Bos taurus TSPO Translocator protein

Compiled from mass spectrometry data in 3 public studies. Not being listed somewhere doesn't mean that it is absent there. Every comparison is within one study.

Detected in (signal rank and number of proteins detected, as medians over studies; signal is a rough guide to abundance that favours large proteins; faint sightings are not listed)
myoblasts; no. 450 of 4800 (1 study)
milk somatic cells; no. 280 of 1500 (1 study)
granulosa cells; no. 810 of 4100 (1 study)

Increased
conventional differentiation medium vs undifferentiated myoblasts in myoblast medium — primary bovine myoblast lines derived from skeletal muscle and expanded in culture — 3-fold (n=2)